BZW2 – eIF5-mimic protein 1 in Sus scrofa [A0A286ZT34]

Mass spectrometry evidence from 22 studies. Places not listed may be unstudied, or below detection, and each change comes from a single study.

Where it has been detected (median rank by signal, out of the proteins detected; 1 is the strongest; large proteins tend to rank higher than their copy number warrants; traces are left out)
pancreatic ductal organoids	rank 670 of 8300 (1 study)
right ventricle	rank 940 of 5000 (1 study)
left ventricle	rank 1000 of 5000 (1 study)
pancreas	rank 1200 of 6500 (2 studies, 1100 to 1200)
fermented sausage (Sus scrofa with Lactococcus lactis)	rank 670 of 1900 (1 study)
right atrium	rank 1100 of 5200 (1 study)
heart left ventricle	rank 780 of 2400 (2 studies, 740 to 810)
left atrium	rank 1100 of 5200 (1 study)
longissimus dorsi muscle	rank 1100 of 5100 (1 study)
heart	rank 790 of 2400 (1 study)
skeletal muscle	rank 980 of 3000 (1 study)
heart	rank 700 of 1400 (1 study)
jejunum (Sus scrofa domesticus with Porcine epidemic diarrhea virus)	rank 810 of 1300 (1 study)
stomach fundus	rank 1200 of 2400 (1 study)
IPEC-J2 cells	rank 1100 of 2000 (1 study)
IPEC-J2 cells (Sus scrofa with Salmonella enterica)	rank 1100 of 2100 (1 study)
anterior pituitary cells	rank 2200 of 6400 (1 study)
vocal fold	rank 1100 of 1600 (1 study)
pituitary gland	rank 2600 of 6400 (1 study)
granulosa cells	rank 1800 of 3100 (1 study)
endometrium	rank 2300 of 5100 (1 study)
distal colon	rank 1900 of 3200 (1 study)
jejunum	rank 2200 of 3500 (1 study)
ileum	rank 2100 of 3300 (1 study)
liver	rank 3200 of 5600 (1 study)
lung	rank 3600 of 6100 (1 study)

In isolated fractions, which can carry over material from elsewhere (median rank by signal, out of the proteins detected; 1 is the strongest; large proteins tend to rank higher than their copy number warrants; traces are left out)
heart, extracellular matrix	rank 110 of 530 (1 study)

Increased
6 months vs 0 months old, large-body Lijiang pigs — longissimus dorsi muscle of large-body Lijiang pigs — 1.7-fold (n=3)